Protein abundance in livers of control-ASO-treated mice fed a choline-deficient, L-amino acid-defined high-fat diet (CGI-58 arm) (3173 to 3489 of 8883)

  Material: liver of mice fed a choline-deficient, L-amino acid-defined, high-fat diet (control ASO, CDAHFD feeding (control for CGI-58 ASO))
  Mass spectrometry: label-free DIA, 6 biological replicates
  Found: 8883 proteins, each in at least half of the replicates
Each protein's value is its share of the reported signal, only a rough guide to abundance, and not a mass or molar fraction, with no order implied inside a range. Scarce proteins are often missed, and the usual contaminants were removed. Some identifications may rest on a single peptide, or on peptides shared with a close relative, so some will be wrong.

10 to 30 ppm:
Mth938 domain-containing protein (Aamdc); ABC-type organic anion transporter ABCA8B (Abca8b); ATP-binding cassette sub-family D member 2 (Abcd2); Adenosine deaminase (Ada); AFG1-like ATPase (Afg1l); Arf-GAP domain and FG repeat-containing protein 1 (Agfg1); Activator of 90 kDa heat shock protein ATPase homolog 2 (Ahsa2); Expressed sequence AI182371 (AI182371); Aldehyde dehydrogenase family 3 member B2 (Aldh3b2/Aldh3b3/Aldh3b1); Apolipoprotein A-II (Apoa2); ADP-ribosylation factor 3 (Arf3/Arf2/Arf1); ADP-ribosylation factor GTPase-activating protein 1 (Arfgap1); Arginine and glutamate-rich protein 1 (Arglu1); Armadillo repeat-containing protein 10 (Armc10); Aspartoacylase (Aspa).
Cysteine protease ATG4B (Atg4b); Autophagy protein 5 (Atg5); Ataxin-2 (Atxn2); BRISC and BRCA1-A complex member 1 (Babam1); BRISC and BRCA1-A complex member 2 (Babam2); BAG family molecular chaperone regulator 1 (Bag1); BAR/IMD domain-containing adapter protein 2-like 1 (Baiap2l1); B-cell receptor-associated protein 29 (Bcap29); Dehydrogenase/reductase SDR family member 6 (Bdh2); Bridging integrator 2 (Bin2); Complement C1q subcomponent subunit B (C1qb); Complement C1r subcomponent-like protein (C1rl); Complement C1s-1 subcomponent (C1s1); Phospholipid transfer protein C2CD2L (C2cd2l); Complement component C7 (C7).
Calcium/calmodulin-dependent protein kinase type 1 (Camk1); Caspase recruitment domain-containing protein 19 (Card19); Histone-arginine methyltransferase CARM1 (Carm1); Caspase-7 (Casp7); Cell cycle and apoptosis regulator protein 2 (Ccar2); Anaphase-promoting complex subunit CDC26 (Cdc26); Cadherin-1 (Cdh1); Cyclin-dependent kinase 11B (Cdk11b); Cyclin-dependent kinase 6 (Cdk6); Cell adhesion molecule CEACAM2 (Ceacam2); Chitinase domain-containing protein 1 (Chid1); Rab proteins geranylgeranyltransferase component A 1 (Chm); Chromatin target of PRMT1 protein (Chtop); Probable cytosolic iron-sulfur protein assembly protein CIAO1 (Ciao1); Cytoskeleton-associated protein 5 (Ckap5).
Claudin-3 (Cldn3); CAP-Gly domain-containing linker protein 1 (Clip1); Cytochrome c oxidase assembly factor 3 homolog, mitochondrial (Coa3); Coatomer subunit zeta-2 (Copz2); Cytoplasmic polyadenylation element-binding protein 2 (Cpeb2); Casein kinase I isoform delta (Csnk1d/Csnk1e); C-terminal-binding protein 1 (Ctbp1); Beta-catenin-like protein 1 (Ctnnbl1); Cytoplasmic tRNA 2-thiolation protein 1 (Ctu1); Cytochrome P450 2U1 (Cyp2u1); Death-associated protein 1 (Dap); Dynactin subunit 3 (Dctn3); Dynactin subunit 4 (Dctn4); ATP-dependent RNA helicase DDX18 (Ddx18); Dihydroorotate dehydrogenase (quinone), mitochondrial (Dhodh).
ATP-dependent RNA helicase DHX30 (Dhx30); Exosome complex exonuclease RRP44 (Dis3); DnaJ homolog subfamily B member 1 (Dnajb1); DnaJ homolog subfamily B member 2 (Dnajb2); DnaJ homolog subfamily C member 1 (Dnajc1); Dipeptidase 1 (Dpep1); Dipeptidyl peptidase 9 (Dpp9); Dihydropyrimidinase-related protein 3 (Dpysl3); Dynein light chain Tctex-type 3 (Dynlt3); Eukaryotic translation initiation factor 2D (Eif2d); Zinc phosphodiesterase ELAC protein 2 (Elac2); ELMO domain-containing protein 2 (Elmod2); Elongator complex protein 1 (Elp1); Elongator complex protein 3 (Elp3); ER membrane protein complex subunit 3 (Emc3).
EMILIN-1 (Emilin1); Endoglin (Eng); Exocyst complex component 3-like 2 (Exoc3l2); Exocyst complex component 8 (Exoc8); Coagulation factor XI (F11); Fatty acid-binding protein, intestinal (Fabp2); FAS-associated death domain protein (Fadd); Protein FAM114A2 (Fam114a2); FAST kinase domain-containing protein 2, mitochondrial (Fastkd2); F-box only protein 3 (Fbxo3); L-fucose kinase (Fcsk); Ferredoxin-2, mitochondrial (Fdx2); FH1/FH2 domain-containing protein 1 (Fhod1); Protein farnesyltransferase/geranylgeranyltransferase type-1 subunit alpha (Fnta); Cyclin-G-associated kinase (Gak).
Polypeptide N-acetylgalactosaminyltransferase 2 (Galnt2); Glycine amidinotransferase, mitochondrial (Gatm); GRIP and coiled-coil domain-containing protein 2 (Gcc2); Golgi to ER traffic protein 4 homolog (Get4); Gamma-glutamyl hydrolase (Ggh); Golgin subfamily A member 4 (Golga4); GTP-binding protein 1 (Gtpbp1); GTP-binding protein 4 (Gtpbp4); E3 ubiquitin-protein ligase HECTD3 (Hectd3); Hereditary hemochromatosis protein homolog (Hfe); Hepatocyte growth factor activator serine protease (Hgfac); Adenosine 5'-monophosphoramidase HINT3 (Hint3); Hepatocyte nuclear factor 4-alpha (Hnf4a); HCLS1-binding protein 3 (Hs1bp3); Huntingtin-interacting protein K (Hypk).
Intercellular adhesion molecule 2 (Icam2); Probable gluconokinase (Idnk); Interferon-related developmental regulator 2 (Ifrd2); Insulin-like growth factor-binding protein 7 (Igfbp7); Protein Red (Ik); Integrin alpha-9 (Itga9); Integrin alpha-L (Itgal); Integrin beta-2 (Itgb2); Inositol 1,4,5-trisphosphate-gated calcium channel ITPR1 (Itpr1); Influenza virus NS1A-binding protein homolog (Ivns1abp); 3-ketodihydrosphingosine reductase (Kdsr); Laminin subunit beta-2 (Lamb2); Ragulator complex protein LAMTOR5 (Lamtor5); Hormone-sensitive lipase (Lipe); Lipoyl amidotransferase LIPT1, mitochondrial (Lipt1).
LIM domain only 7 (Lmo7); Lipopolysaccharide-responsive and beige-like anchor protein (Lrba); Leucine-rich repeat flightless-interacting protein 2 (Lrrfip2); Acyl-protein thioesterase 2 (Lypla2); Mitotic spindle assembly checkpoint protein MAD2A (Mad2l1); Endoplasmic reticulum mannosyl-oligosaccharide 1,2-alpha-mannosidase (Man1b1); Microtubule-associated protein 1 light chain 3 beta (Map1lc3b); Mitogen-activated protein kinase 10 (Mapk10/Mapk9); Cell surface glycoprotein MUC18 (Mcam); Malonyl-CoA-acyl carrier protein transacylase, mitochondrial (Mcat); DNA replication licensing factor MCM4 (Mcm4); MTOR-associated protein MEAK7 (Meak7); Mitofusin-1 (Mfn1); Alpha-1,6-mannosyl-glycoprotein 2-beta-N-acetylglucosaminyltransferase (Mgat2); Multiple inositol polyphosphate phosphatase 1 (Minpp1).
MMS19 nucleotide excision repair protein homolog (Mms19); Protein MON2 homolog (Mon2); Macrophage-expressed gene 1 protein (Mpeg1); Large ribosomal subunit protein uL16m (Mrpl16); Large ribosomal subunit protein bL32m (Mrpl32); Large ribosomal subunit protein mL45 (Mrpl45); Large ribosomal subunit protein mL48 (Mrpl48); Large ribosomal subunit protein mL49 (Mrpl49); Large ribosomal subunit protein mL66 (Mrps18a); mRNA turnover protein 4 homolog (Mrto4); Cytochrome b (Mt-Cyb); Translation initiation factor IF-2, mitochondrial (Mtif2); Myotubularin-related protein 10 (Mtmr10); Unconventional myosin-IXa (Myo9a); Myoferlin (Myof).
N-acetylated-alpha-linked acidic dipeptidase 2 (Naalad2); N-acylneuraminate-9-phosphatase (Nanp); Neuroblastoma amplified sequence (Nbas); Nuclear cap-binding protein subunit 1 (Ncbp1); Protein arginine methyltransferase NDUFAF7, mitochondrial (Ndufaf7); Nectin-2 (Nectin2); Serine/threonine-protein kinase Nek7 (Nek7); Neudesin (Nenf); Nuclear factor 1 X-type (Nfix); Nuclear factor NF-kappa-B p105 subunit (Nfkb1); Nuclear factor NF-kappa-B p100 subunit (Nfkb2); Nicotinamide/nicotinic acid mononucleotide adenylyltransferase 1 (Nmnat1); Nicotinamide/nicotinic acid mononucleotide adenylyltransferase 3 (Nmnat3); Nucleolar protein 16 (Nop16); Cytosolic Fe-S cluster assembly factor NUBP2 (Nubp2).
U8 snoRNA-decapping enzyme (Nudt16); ADP-ribose pyrophosphatase, mitochondrial (Nudt9); Nuclear pore complex protein Nup133 (Nup133); Nuclear pore membrane glycoprotein 210 (Nup210); Nuclear pore complex protein Nup50 (Nup50); Nuclear pore complex protein Nup54 (Nup54); Nuclear RNA export factor 1 (Nxf1); Occludin (Ocln); Mimecan (Ogn); Ubiquitin thioesterase otulin (Otulin); PALM2-AKAP2 fusion protein (Pakap); Bifunctional 3'-phosphoadenosine 5'-phosphosulfate synthase 1 (Papss1); Poly(A)-specific ribonuclease PARN (Parn); PRKC apoptosis WT1 regulator protein (Pawr); Protein PBDC1 (Pbdc1).
Protein pelota homolog (Pelo); Peroxisome assembly protein 12 (Pex12); Peroxisomal targeting signal 2 receptor (Pex7); Prefoldin subunit 6 (Pfdn6); Phosphorylase b kinase gamma catalytic chain, liver/testis isoform (Phkg2); Phosphatidylinositol 4-kinase type 2-alpha (Pi4k2a); GPI-anchor transamidase component PIGT (Pigt); Phosphatidylinositol 3-kinase catalytic subunit type 3 (Pik3c3); Phosphatidylinositol 3-kinase regulatory subunit beta (Pik3r2/Pik3r1); Phosphatidylinositol 5-phosphate 4-kinase type-2 alpha (Pip4k2a); 1-phosphatidylinositol 4,5-bisphosphate phosphodiesterase beta-3 (Plcb3); Multifunctional procollagen lysine hydroxylase and glycosyltransferase LH3 (Plod3); Phosphomevalonate kinase (Pmvk); Protein O-glucosyltransferase 1 (Poglut1); DNA-directed RNA polymerase II subunit RPB1 (Polr2a).
Periostin (Postn); Serine/threonine-protein phosphatase with EF-hands 2 (Ppef2); Protein phosphatase Mn(2+)-dependent 1K (Ppm1k); Serine/threonine-protein phosphatase PP1-gamma catalytic subunit (Ppp1cc); E3 ubiquitin-protein ligase PPP1R11 (Ppp1r11); Serine/threonine-protein phosphatase 2A 56 kDa regulatory subunit gamma isoform (Ppp2r5c); Serine/threonine-protein phosphatase 2A 56 kDa regulatory subunit epsilon isoform (Ppp2r5e); Serine/threonine-protein phosphatase 6 regulatory subunit 1 (Ppp6r1); Exopolyphosphatase PRUNE1 (Prune1); Proteasome activator complex subunit 4 (Psme4); Phosphoserine phosphatase (Psph); Pentatricopeptide repeat-containing protein 2, mitochondrial (Ptcd2); Receptor-type tyrosine-protein phosphatase C (Ptprc); UPF0235 protein C15orf40 homolog (Q9CRC3); Glutaminyl-peptide cyclotransferase-like protein (Qpctl).
Glutamyl-tRNA(Gln) amidotransferase subunit A, mitochondrial (Qrsl1); Sulfhydryl oxidase 1 (Qsox1); Ras-related protein Rab-43 (Rab43/Rab19); Ras-related protein Ral-B (Ralb); Ran-binding protein 10 (Ranbp10); Ran-binding protein 3 (Ranbp3); Splicing factor 45 (Rbm17); Receptor expression-enhancing protein 3 (Reep3); Transcription factor p65 (Rela); Reticulophagy regulator 2 (Retreg2); Ammonium transporter Rh type B (Rhbg); GTP-binding protein Rheb (Rheb); Rab-interacting lysosomal protein (Rilp); RAB7A-interacting MON1-CCZ1 complex subunit 1 (Rimoc1); Required for meiotic nuclear division protein 1 homolog (Rmnd1).
mRNA cap guanine-N(7) methyltransferase (Rnmt); Large ribosomal subunit protein eL39 (Rpl39); Ribosome biogenesis regulatory protein homolog (Rrs1); Protein RUFY3 (Rufy3); Protein S100-A1 (S100a1); Protein S100-A11 (S100a11); U4/U6.U5 tri-snRNP-associated protein 1 (Sart1); Protein-associating with the carboxyl-terminal domain of ezrin (Scyl3); Nucleoporin SEH1 (Seh1l); Septin-4 (Septin4); Septin-8 (Septin8); Serine hydrolase-like protein (Serhl); Leukocyte elastase inhibitor A (Serpinb1a); Endophilin-B2 (Sh3glb2); Single Ig IL-1-related receptor (Sigirr).
Natural resistance-associated macrophage protein 2 (Slc11a2); Solute carrier family 12 member 7 (Slc12a7); Solute carrier family 25 member 16 (Slc25a16); Adenosine 3'-phospho 5'-phosphosulfate transporter 1 (Slc35b2); Sodium-coupled neutral amino acid transporter 4 (Slc38a4); Solute carrier family 4 (anion exchanger), member 1, adaptor protein (Slc4a1ap); STE20-like serine/threonine-protein kinase (Slk); Mothers against decapentaplegic homolog 2 (Smad2/Smad3); Sequestosome-1 (Sqstm1); RNA polymerase II subunit A C-terminal domain phosphatase SSU72 (Ssu72); CMP-N-acetylneuraminate-beta-galactosamide-alpha-2,3-sialyltransferase 4 (St3gal4); Lactosylceramide alpha-2,3-sialyltransferase (St3gal5); STAM-binding protein (Stambp); StAR-related lipid transfer protein 4 (Stard4); Signal transducer and transcription activator 6 (Stat6).
Striatin-4 (Strn4/Strn3); Sulfotransferase (Sult5a1); Inactive C-alpha-formylglycine-generating enzyme 2 (Sumf2); Small ubiquitin-related modifier 1 (Sumo1); Sushi domain-containing protein 2 (Susd2); Switch-associated protein 70 (Swap70); Nesprin-2 (Syne2); TAF15 RNA polymerase II, TATA box binding protein (TBP)-associated factor (Taf15); Tapasin-related protein (Tapbpl); Deoxyribonuclease TATDN1 (Tatdn1); TBC1 domain family member 9B (Tbc1d9b); Tubulin-specific chaperone C (Tbcc); Thromboxane-A synthase (Tbxas1); Testis-expressed protein 10 (Tex10); THO complex subunit 2 (Thoc2).
Thyroid hormone-inducible hepatic protein (Thrsp); tRNA (guanine(6)-N(2))-methyltransferase THUMP3 (Thumpd3); Mitochondrial import inner membrane translocase subunit Tim29 (Timm29); Delta(14)-sterol reductase TM7SF2 (Tm7sf2); Transmembrane protein 176B (Tmem176b); Trimeric intracellular cation channel type B (Tmem38b); Transmembrane protease serine 6 (Tmprss6); Thioredoxin-related transmembrane protein 4 (Tmx4); Mitochondrial import receptor subunit TOM20 homolog (Tomm20); Two pore calcium channel protein 1 (Tpcn1); Tumor necrosis factor receptor type 1-associated DEATH domain protein (Tradd); Thyroid hormone receptor interactor 11 (Trip11); Thyroid receptor-interacting protein 6 (Trip6); tRNA (uracil-5-)-methyltransferase homolog A (Trmt2a); Translin-associated protein X (Tsnax).
U5 small nuclear ribonucleoprotein TSSC4 (Tssc4); Thiosulfate sulfurtransferase (rhodanese)-like domain containing 1 (Tstd1); Tetratricopeptide repeat protein 1 (Ttc1); Thioredoxin-like protein 4A (Txnl4a); Ubiquitin-like modifier-activating enzyme 6 (Uba6); Ubiquitin-conjugating enzyme E2 E2 (Ube2e2/Ube2e1/Ube2e3); Ubiquitin-conjugating enzyme E2 J1 (Ube2j1); E3 ubiquitin-protein ligase UBR2 (Ubr2); UBX domain-containing protein 7 (Ubxn7); Protein unc-45 homolog A (Unc45a); Vesicle transport protein USE1 (Use1); Vesicle-associated membrane protein 7 (Vamp7); Deubiquitinating protein VCPIP1 (Vcpip1); Vacuole membrane protein 1 (Vmp1); Intermembrane lipid transfer protein VPS13C (Vps13c).
Vacuolar protein sorting-associated protein VTA1 homolog (Vta1); Vesicle transport through interaction with t-SNAREs homolog 1B (Vti1b); WASH complex subunit 1 (Washc1); WD repeat-containing protein 11 (Wdr11); WD repeat-containing protein 13 (Wdr13); WD repeat domain 36 (Wdr36); WD repeat-containing protein 43 (Wdr43); Methylosome protein WDR77 (Wdr77); WD repeat-containing protein 82 (Wdr82); WD repeat domain phosphoinositide-interacting protein 2 (Wipi2); Exportin-T (Xpot); Protein YIPF3 (Yipf3); Z-DNA-binding protein 1 (Zbp1); AN1-type zinc finger protein 6 (Zfand6); DBIRD complex subunit ZNF326 (Znf326).
Zinc finger protein 706 (Znf706); Zinc finger protein ZPR1 (Zpr1).